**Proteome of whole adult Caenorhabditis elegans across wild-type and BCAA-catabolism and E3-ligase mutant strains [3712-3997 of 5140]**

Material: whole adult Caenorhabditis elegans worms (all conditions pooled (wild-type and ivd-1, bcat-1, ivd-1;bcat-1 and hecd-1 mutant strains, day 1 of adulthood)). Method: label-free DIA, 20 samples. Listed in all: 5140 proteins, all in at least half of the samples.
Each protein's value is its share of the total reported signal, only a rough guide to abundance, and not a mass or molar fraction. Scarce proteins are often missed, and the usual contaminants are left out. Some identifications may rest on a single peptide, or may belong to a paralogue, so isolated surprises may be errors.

3712. GM2 Activator Protein family member (C05E7.2) | 14 ppm, detected in 17 of 20
3713. Probable ADP-dependent glucokinase (C50D2.7) | 14 ppm
3714. FHA domain-containing protein (C49A9.9) | 14 ppm
3715. DNaJ domain (Prokaryotic heat shock protein) (dnj-27) | 14 ppm
3716. Protein KRI1 homolog (CELE_F54C9.9) | 13 ppm
3717. Nulp1-pending protein (CELE_K07A12.1) | 13 ppm
3718. Vacuolar-sorting protein SNF8 (vps-22) | 13 ppm
3719. MRG domain-containing protein (CELE_H19N07.3) | 13 ppm
3720. Pyruvate Dehydrogenase Phosphatase Regulatory subunit (pdpr-1) | 13 ppm
3721. Sorting nexin lst-4 (lst-4) | 13 ppm
3722. Ubiquinol-cytochrome-c reductase complex assembly factor 2 (CELE_Y48A5A.3) | 13 ppm
3723. FHA domain-containing protein (CELE_M4.1) | 13 ppm
3724. Lysine-specific histone demethylase 1 (spr-5) | 13 ppm, detected in 17 of 20
3725. CYtochrome P450 family (cyp-29a2) | 13 ppm
3726. S1 motif domain-containing protein (CELE_F58F9.3) | 13 ppm
3727. Xanthine dehydrogenase (CELE_F15E6.6) | 13 ppm
3728. Leucine-rich repeat protein soc-2 (soc-2) | 13 ppm
3729. Rab GTPase-activating protein eat-17 (eat-17) | 13 ppm
3730. Reticulon-4-interacting protein 1, mitochondrial (rad-8) | 13 ppm
3731. SWI/SNF chromatin-remodeling accessory subunit 2 (swsn-2.2) | 13 ppm
3732. MOlybdenum Cofactor biosynthesis (moc-1) | 13 ppm
3733. Alpha/beta hydrolase domain-containing protein aho-3 (aho-3) | 13 ppm
3734. Choline/EthanolaminePhosphoTransferase (cept-2) | 13 ppm
3735. CYtochrome P450 family (cyp-31a2) | 13 ppm
3736. Patatin-like phospholipase domain-containing protein ZK370.4 (ZK370.4) | 13 ppm
3737. RABaptiN (Rab effector) (rabn-5) | 13 ppm
3738. Rho GTPase-activating protein 26 (CELE_T04C9.1) | 13 ppm, detected in 14 of 20
3739. C-type LECtin (clec-67) | 13 ppm
3740. Secreted protein (CELE_R105.1) | 13 ppm
3741. Uncharacterized protein T19C3.3 (T19C3.3) | 13 ppm, detected in 19 of 20
3742. Putative RNA-binding protein EEED8.10 (fbxl-3) | 13 ppm
3743. Ras-related protein rab-39 (rab-39) | 13 ppm
3744. Activin_recp domain-containing protein (CELE_Y106G6D.8) | 13 ppm, detected in 14 of 20
3745. Ribosome-recycling factor, mitochondrial (mrrf-1) | 13 ppm
3746. Syntaxin-1A homolog (unc-64) | 13 ppm
3747. BSD domain-containing protein (C16C2.4) | 13 ppm
3748. Nuclear receptor domain-containing protein (CELE_T05B9.1) | 13 ppm
3749. SPONdin (Extracellular matrix glycoprotein) family (spon-1) | 13 ppm
3750. Cell division cycle protein 73 (cdc-73) | 13 ppm
3751. Nuclear Pore complex Protein (npp-3) | 13 ppm
3752. Uncharacterized protein F42H10.2 (F42H10.2) | 13 ppm
3753. Transthyretin-like protein 5 (ttr-5) | 13 ppm
3754. Phosphatidylserine decarboxylase proenzyme, mitochondrial (psd-1) | 13 ppm
3755. TeTratriCopeptide repeat domain protein related (ttc-37) | 13 ppm
3756. PIP Kinase (ppk-1) | 13 ppm
3757. Small Nuclear RNA (snRNA) Associated protein (sna-1) | 13 ppm
3758. Sideroflexin (sfxn-2) | 13 ppm
3759. Mediator of RNA polymerase II transcription subunit 8 (mdt-8) | 13 ppm
3760. MSH (MutS Homolog) family (msh-6) | 13 ppm
3761. Peroxidasin homolog pxn-1 (pxn-1) | 13 ppm
3762. Condensin complex subunit capg-1 (capg-1) | 13 ppm, detected in 18 of 20
3763. ACyLtransferase-like (acl-5) | 13 ppm
3764. PIX (PAK (p21-activated kinase) Interacting eXchange factor) homolog (pix-1) | 13 ppm
3765. GILT-like protein ZK669.3 (ZK669.3) | 13 ppm, detected in 14 of 20
3766. Innexin-14 (inx-14) | 13 ppm
3767. P-GlycoProtein related (pgp-9) | 13 ppm
3768. EF-hand domain-containing protein (CELE_T04F3.4) | 13 ppm
3769. Partner of Y14 and mago (CELE_T20G5.9) | 13 ppm
3770. C-type LECtin (clec-51) | 13 ppm
3771. Elongator complex protein 4 (elpc-4) | 13 ppm
3772. Ectonucleotide pyrophosphatase/phosphodiesterase C27A7.1 (enpp-1) | 13 ppm, detected in 16 of 20
3773. pre-mRNA 3' end processing protein pfs-2 (pfs-2) | 13 ppm, detected in 14 of 20
3774. BON domain-containing protein (CELE_Y71F9AR.4) | 13 ppm, detected in 17 of 20
3775. Dicer Related Helicase (drh-3) | 13 ppm
3776. Suppressor with Morphological effect on Genitalia (smg-6) | 13 ppm
3777. Ceramide kinase 1 (cerk-1) | 13 ppm
3778. NePHronoPhthisis (Human kidney disease) homolog (nphp-4) | 13 ppm
3779. ELRR (Extracellular Leucine-Rich Repeat) ONly (lron-8) | 13 ppm
3780. Gastrulation defective protein 1 (gad-1) | 13 ppm
3781. BTB/POZ Domain-containing protein homolog (btbd-10) | 13 ppm
3782. Zinc finger protein unc-98 (unc-98) | 13 ppm
3783. Abnormal cell migration protein 18-like fibronectin type I domain-containing protein (CELE_Y37D8A.3) | 13 ppm
3784. Gut granule LOss (glo-1) | 13 ppm, detected in 17 of 20
3785. RTP1_C1 domain-containing protein (ekl-6) | 13 ppm
3786. Tetraspanin (tsp-9) | 13 ppm
3787. DUF155 domain-containing protein (CELE_ZK1010.2) | 13 ppm
3788. Ubiquitin carboxyl-terminal hydrolase usp-48 (usp-48) | 13 ppm, detected in 19 of 20
3789. Protein YIPF (CELE_W02D9.2) | 13 ppm, detected in 16 of 20
3790. Pre-mRNA-splicing factor SLU7 (sluh-7) | 13 ppm
3791. Biogenesis of lysosome-related organelles complex 1 subunit 2 (blos-2) | 13 ppm
3792. rRNA methyltransferase 1, mitochondrial (CELE_Y45F3A.9) | 13 ppm
3793. Conserved Oligomeric Golgi (COG) Component (cogc-3) | 13 ppm
3794. NOT-Like (Yeast CCR4/NOT complex component) (ntl-11) | 13 ppm
3795. Triokinase/FMN cyclase (CELE_W02H5.8) | 13 ppm
3796. Myb-binding protein 1A-like protein (CELE_R02F2.7) | 13 ppm
3797. PUF (Pumilio/FBF) domain-containing (puf-11) | 13 ppm
3798. Zinc finger CCCH domain-containing protein 14 (sut-2) | 13 ppm
3799. Transmembrane protein 53 (C09B8.4) | 13 ppm, detected in 18 of 20
3800. ZM domain-containing protein (CELE_F41B4.1) | 13 ppm
3801. Beta-LACTamase domain containing (lact-9) | 13 ppm
3802. Queuine tRNA-ribosyltransferase catalytic subunit (tgt-1) | 13 ppm
3803. DNA topoisomerase (CELE_Y48C3A.14) | 13 ppm
3804. RNA polymerase-associated protein CTR9 (ctr-9) | 13 ppm
3805. Putative pachytene checkpoint protein 2 (pch-2) | 13 ppm
3806. Cyclin-dependent kinase 11.1 (cdk-11.1) | 13 ppm
3807. Uncharacterized protein (C01G8.1) | 13 ppm
3808. HAlF transporter (PGP related) (haf-2) | 13 ppm
3809. Si:ch211-1a19.3 (CELE_T20F10.2) | 13 ppm
3810. BET1 homolog (nbet-1) | 13 ppm
3811. DUF4349 domain-containing protein (CELE_Y47D3A.13) | 13 ppm, detected in 19 of 20
3812. UBiquitin Conjugating enzyme (ubc-15) | 13 ppm
3813. Midasin (CELE_F55F10.1) | 13 ppm
3814. CRAL-TRIO domain-containing protein (CELE_F20G2.3) | 13 ppm
3815. PAN2-PAN3 deadenylation complex subunit PAN3 (panl-3) | 13 ppm
3816. Uncharacterized protein T19C3.2 (T19C3.2) | 13 ppm
3817. Serine/threonine-protein kinase mrck-1 (mrck-1) | 13 ppm
3818. Uncharacterized protein (CELE_Y62F5A.9) | 13 ppm
3819. MItoGuArdin homolog (CELE_K01D12.6) | 13 ppm
3820. Guanine nucleotide-binding protein subunit beta-2 (gpb-2) | 13 ppm
3821. Acyl-coenzyme A thioesterase 8 (CELE_Y87G2A.2) | 13 ppm
3822. Receptor Mediated Endocytosis (rme-2) | 13 ppm
3823. Cullin-2 (cul-2) | 13 ppm
3824. N-acetylglucosamine-6-phosphate deacetylase (F59B2.3) | 13 ppm
3825. Cysteine-rich protein 1 (exc-9) | 13 ppm, detected in 18 of 20
3826. UBX domain-containing protein 3 (ubxn-3) | 13 ppm
3827. Putative syntaxin-4 (syx-4) | 13 ppm
3828. Putative esterase F42H10.6 (F42H10.6) | 13 ppm
3829. F-box associated domain-containing protein (CELE_T05F1.2) | 13 ppm
3830. Asparagine Linked Glycosylation (ALG) homolog, Nematode (algn-2) | 12 ppm
3831. phytanoyl-CoA dioxygenase (CELE_ZK550.5) | 12 ppm
3832. RAD51 short isoform (rad-51) | 12 ppm
3833. SUPpressor (sup-35) | 12 ppm
3834. Sugar phosphate phosphatase (CELE_F31D4.2) | 12 ppm
3835. TRansport Protein Particle (trpp-4) | 12 ppm
3836. CWF19-like protein 1 homolog (cwf-19L1) | 12 ppm, detected in 19 of 20
3837. Ubiquinone biosynthesis protein coq-4, mitochondrial (coq-4) | 12 ppm
3838. PaTched Related family (ptr-23) | 12 ppm
3839. rRNA-processing protein FYV7 (CELE_F10E9.11) | 12 ppm
3840. CTD nuclear envelope phosphatase 1 homolog (cnep-1) | 12 ppm, detected in 14 of 20
3841. Kinase (impk-1) | 12 ppm
3842. TransThyretin-Related family domain (CELE_D1086.17) | 12 ppm, detected in 18 of 20
3843. DUF833-domain-containing protein (CELE_Y80D3A.9) | 12 ppm
3844. Phosphoinositide phospholipase C (plc-4) | 12 ppm
3845. CU (Copper) ATPase (cua-1) | 12 ppm
3846. Mediator of RNA polymerase II transcription subunit 15 (mdt-15) | 12 ppm
3847. tRNA pseudouridine(55) synthase (CELE_Y48C3A.20) | 12 ppm
3848. SOSS complex subunit A homolog (CELE_Y56A3A.31) | 12 ppm
3849. Glutathione transferase omega-1 (gsto-1) | 12 ppm
3850. Protein lin-10 (lin-10) | 12 ppm
3851. RNA-splicing ligase RtcB homolog (rtcb-1) | 12 ppm
3852. DNA polymerase delta catalytic subunit (F10C2.4) | 12 ppm
3853. THO complex subunit 2 (CELE_T21B10.3) | 12 ppm
3854. Secreted protein (CELE_T02E9.5) | 12 ppm, detected in 18 of 20
3855. Eukaryotic elongation factor 2 kinase (efk-1) | 12 ppm
3856. Chaperone ric-8 (ric-8) | 12 ppm
3857. Glutathione S-Transferase (gst-43) | 12 ppm
3858. GLPGLI family protein (CELE_K08C7.6) | 12 ppm
3859. Uncharacterized protein (CELE_T12A2.1) | 12 ppm, detected in 19 of 20
3860. Protein argonaute (alg-2) | 12 ppm
3861. TropoMoDulin (tmd-2) | 12 ppm
3862. Peptidyl-prolyl cis-trans isomerase 10 (cyn-10) | 12 ppm
3863. UBiquitin Conjugating enzyme (ubc-26) | 12 ppm, detected in 18 of 20
3864. H/ACA ribonucleoprotein complex non-core subunit NAF1 (CELE_F25H8.2) | 12 ppm
3865. tRNA (guanine(9)-N(1))-methyltransferase (CELE_F25H8.1) | 12 ppm
3866. BMP Receptor Associated protein family (bra-2) | 12 ppm
3867. Pre-rRNA-processing protein Ipi1 N-terminal domain-containing protein (CELE_Y48A6C.4) | 12 ppm
3868. Coiled-coil domain-containing protein (CELE_F32H2.7) | 12 ppm
3869. Guanine nucleotide-binding protein alpha-16 subunit (gpa-16) | 12 ppm
3870. Fucose-specific lectin (CELE_F52E4.5) | 12 ppm
3871. 17S U2 SnRNP complex component HTATSF1 (CELE_Y65B4A.1) | 12 ppm
3872. DUF5683 domain-containing protein (CELE_R144.11) | 12 ppm, detected in 16 of 20
3873. Triacylglycerol lipase (CELE_F09C8.1) | 12 ppm, detected in 19 of 20
3874. Sugar phosphate transporter domain-containing protein (C29H12.2) | 12 ppm
3875. Protein arginine methyltransferase NDUFAF7 homolog, mitochondrial (ZK1128.1) | 12 ppm
3876. Survival of motor neuron-related-splicing factor 30 (CELE_Y50D4C.3) | 12 ppm
3877. Glycosyltransferase 25 family member (CELE_D2045.9) | 12 ppm
3878. DNA polymerase alpha subunit B (div-1) | 12 ppm
3879. Beta-arrestin arr-1 (arr-1) | 12 ppm
3880. Nucleoside-diphosphatase uda-1 (uda-1) | 12 ppm
3881. Yeast SEC homolog (sec-12) | 12 ppm
3882. RNB domain-containing protein (CELE_W06E11.1) | 12 ppm
3883. CUB-like domain-containing protein (CELE_F55G11.2) | 12 ppm
3884. Cell death-related nuclease 6 (crn-6) | 12 ppm
3885. HoloCentric chromosome binding Protein (hcp-1) | 12 ppm
3886. General transcription factor IIF subunit 2 (CELE_Y39B6A.36) | 12 ppm
3887. DNA replication complex GINS protein SLD5 (sld-5) | 12 ppm
3888. Acyl-coenzyme A thioesterase 8 (C37H5.13) | 12 ppm
3889. Biogenesis of lysosome-related organelles complex 1 subunit 1 (syp-2) | 12 ppm
3890. Poly(A) RNA polymerase gld-2 (gld-2) | 12 ppm
3891. COLlagen (col-104) | 12 ppm, detected in 16 of 20
3892. Expressed conserved protein (CELE_F07A5.2) | 12 ppm
3893. ATP-dependent RNA helicase SUV3 homolog, mitochondrial (C08F8.2) | 12 ppm
3894. Putative neurobeachin homolog (sel-2) | 12 ppm
3895. RNA polymerase II subunit A C-terminal domain phosphatase ssup-72 (ssup-72) | 12 ppm
3896. BEN domain-containing protein (CELE_F12F6.1) | 12 ppm
3897. Probable histone H2B 4 (his-48) | 12 ppm
3898. Protein transport protein sec16 (CELE_F13B9.1) | 12 ppm
3899. Uncharacterized protein B0464.6 (B0464.6) | 12 ppm
3900. Domain of unknown function DB domain-containing protein (CELE_F13H8.5) | 12 ppm, detected in 18 of 20
3901. Uncharacterized protein ZK1320.2 (ZK1320.2) | 12 ppm
3902. RNA/RNP complex-1-interacting phosphatase homolog (pir-1) | 12 ppm
3903. C3HC-type domain-containing protein (C49H3.9) | 12 ppm, detected in 17 of 20
3904. WD_REPEATS_REGION domain-containing protein (C18E3.5) | 12 ppm
3905. BPTI/Kunitz inhibitor domain-containing protein (CELE_T01D1.3) | 12 ppm
3906. MITD1 C-terminal phospholipase D-like domain-containing protein (CELE_Y66D12A.10) | 12 ppm
3907. F-box/WD repeat-containing protein lin-23 (lin-23) | 12 ppm, detected in 16 of 20
3908. RNA helicase (CELE_F53H1.1) | 12 ppm
3909. C.Elegans Chromodomain protein (cec-7) | 12 ppm
3910. Copine family protein 2 (cpna-2) | 12 ppm
3911. RING-type domain-containing protein (CELE_T20F5.6) | 12 ppm
3912. One IG domain (oig-3) | 12 ppm
3913. UPF0506 domain-containing protein (CELE_F07C3.2) | 12 ppm
3914. Inositol 1,4,5-trisphosphate receptor itr-1 (itr-1) | 12 ppm
3915. rRNA-processing protein UTP23 homolog (C34E10.10) | 12 ppm
3916. Mtor (MTOR) associated protein, LST8 homolog (mlst-8) | 12 ppm
3917. Chloride channel CLIC-like protein 1 (ooc-3) | 12 ppm
3918. TransThyretin-Related family domain (ttr-7) | 12 ppm
3919. ShKT domain-containing protein (CELE_F01D5.3) | 12 ppm, detected in 19 of 20
3920. MOB-like protein phocein (mob-4) | 12 ppm
3921. Anillin-like protein 1 (ani-1) | 12 ppm
3922. HID-1 (hid-1) | 12 ppm
3923. JmjC domain-containing protein (C27F2.9) | 12 ppm
3924. SMN (Survival of Motor Neuron protein) Related (smr-1) | 12 ppm
3925. tRNA (guanine(37)-N(1))-methyltransferase (C53A5.17) | 12 ppm
3926. Protein-lysine N-methyltransferase CELE_F29B9.1 (CELE_F29B9.1) | 12 ppm
3927. C-term of Hsp70-iNteracting protein (CHIP family) (chn-1) | 12 ppm, detected in 19 of 20
3928. Neuferricin homolog (tag-131) | 12 ppm, detected in 19 of 20
3929. NADP-dependent oxidoreductase domain-containing protein (C01G5.5) | 12 ppm
3930. Coiled-coil domain-containing protein 51 (CELE_ZC477.3) | 12 ppm
3931. Protein transport protein sec-16A.1 (sec-16A.1) | 12 ppm
3932. Conserved oligomeric Golgi complex subunit 2 (cogc-2) | 12 ppm
3933. Strictosidine synthase conserved region domain-containing protein (CELE_T12G3.4) | 12 ppm
3934. Integrator complex subunit 5 (CELE_Y51A2D.7) | 12 ppm
3935. Carnitine Palmitoyl Transferase (cpt-5) | 12 ppm
3936. Related to yeast Vacuolar Protein Sorting factor (vps-24) | 12 ppm
3937. Phosphate transporter (pitr-1) | 12 ppm
3938. Trimeric intracellular cation channel type 1B.1 (tric-1B.1) | 12 ppm
3939. TGF-beta-activated kinase 1 and MAP3K7-binding protein 1 (tap-1) | 12 ppm, detected in 19 of 20
3940. SAM domain-containing protein (CELE_F53F8.5) | 12 ppm
3941. Transcription factor unc-37 (unc-37) | 12 ppm
3942. SaPosin-like Protein family (spp-13) | 12 ppm
3943. NAD kinase 2, mitochondrial (CELE_Y17G7B.10) | 12 ppm
3944. UDP-GlucuronosylTransferase (ugt-19) | 12 ppm
3945. UTP small subunit (SSU) processome component homolog (utp-20) | 12 ppm
3946. Conserved domain protein (C18E9.5) | 12 ppm
3947. Transcription elongation factor 1 homolog (elof-1) | 12 ppm, detected in 18 of 20
3948. Eukaryotic translation initiation factor 4E-binding protein Mextli homolog (mxt-1) | 12 ppm
3949. Protein arginine N-methyltransferase 7 (prmt-7) | 12 ppm
3950. Serine/threonine-protein phosphatase 4 regulatory subunit ppfr-4 (ppfr-4) | 12 ppm, detected in 17 of 20
3951. MOSC domain-containing protein (CELE_F53E10.1) | 12 ppm
3952. Cytoplasmic tRNA 2-thiolation protein 2 (tut-2) | 11 ppm
3953. Leukocyte cell-derived chemotaxin-2 homolog (lect-2) | 11 ppm
3954. Low-density lipoprotein receptor-related protein (lrp-1) | 11 ppm
3955. mannose-6-phosphate isomerase (C05C8.7) | 11 ppm
3956. Iron-sulfur cluster assembly 1 homolog, mitochondrial (CELE_Y39B6A.3) | 11 ppm
3957. ShKT domain-containing protein (CELE_F01D5.1) | 11 ppm
3958. Protein FAM91A1 (CELE_F33H2.2) | 11 ppm
3959. Structural maintenance of chromosomes protein 4 (smc-4) | 11 ppm
3960. Tyrosine protein-kinase src-1 (src-1) | 11 ppm
3961. Ribosomal RNA-processing protein 8 (rrp-8) | 11 ppm
3962. Torsin-1B (CELE_T09B4.2) | 11 ppm
3963. Acyl-CoA synthetase 7 (acs-7) | 11 ppm
3964. RNA polymerase II-associated protein 1 N-terminal domain-containing protein (CELE_F56B3.4) | 11 ppm
3965. Chloride channel protein (clh-5) | 11 ppm, detected in 19 of 20
3966. DeHydrogenases, Short chain (C55A6.7) | 11 ppm
3967. Probable FAD synthase (flad-1) | 11 ppm
3968. CarboxyPeptidase D family (cpd-1) | 11 ppm
3969. Alpha-tubulin N-acetyltransferase 1 (mec-17) | 11 ppm
3970. Ribosomal protein (mrpl-36) | 11 ppm
3971. Mitochondrial elongation factor G2 (fusm-2) | 11 ppm
3972. Protein wntless homolog (mig-14) | 11 ppm
3973. Kinesin like protein (klp-16) | 11 ppm, detected in 15 of 20
3974. Peptidyl-prolyl cis-trans isomerase 8 (cyn-8) | 11 ppm
3975. Zrt (ZRT), Irt-(IRT-) like Protein Transporter (zipt-2.4) | 11 ppm
3976. Flavin-containing monooxygenase (fmo-1) | 11 ppm
3977. 6-phosphofructo-2-kinase/fructose-2,6-bisphosphatase (pfkb-1.2) | 11 ppm
3978. BPTI/Kunitz inhibitor domain-containing protein (B0222.5) | 11 ppm
3979. Uncharacterized protein T09B9.4 (T09B9.4) | 11 ppm
3980. Synaptotagmin-1 (snt-1) | 11 ppm, detected in 16 of 20
3981. Protein unc-1 (unc-1) | 11 ppm
3982. Sideroflexin-5 (sfxn-5) | 11 ppm
3983. INSulin related (C27B7.9) | 11 ppm, detected in 18 of 20
3984. CUB-like domain-containing protein (CELE_ZK896.5) | 11 ppm, detected in 11 of 20
3985. DNaJ domain (Prokaryotic heat shock protein) (dnj-15) | 11 ppm
3986. RING finger protein nhl-1 (nhl-1) | 11 ppm, detected in 18 of 20
3987. N-alpha-AcetylTransferase C complex subunit (natc-1) | 11 ppm
3988. MD-2-related lipid-recognition domain-containing protein (CELE_F42A10.6) | 11 ppm, detected in 14 of 20
3989. AMP-Activated Kinase Beta subunit (aakb-1) | 11 ppm
3990. Uncharacterized protein (C13B7.6) | 11 ppm
3991. TFIP11 (C33A12.4) | 11 ppm
3992. RNA helicase (let-355) | 11 ppm
3993. DihydroUridine Synthase two homolog (dus-2) | 11 ppm, detected in 19 of 20
3994. Uncharacterized protein C06E1.9 (C06E1.9) | 11 ppm
3995. Uncharacterized protein F54F2.7 (F54F2.7) | 11 ppm, detected in 12 of 20
3996. DDB1- and CUL4-associated factor homolog 1 (dcaf-1) | 11 ppm
3997. MATH domain-containing protein (CELE_ZC204.12) | 11 ppm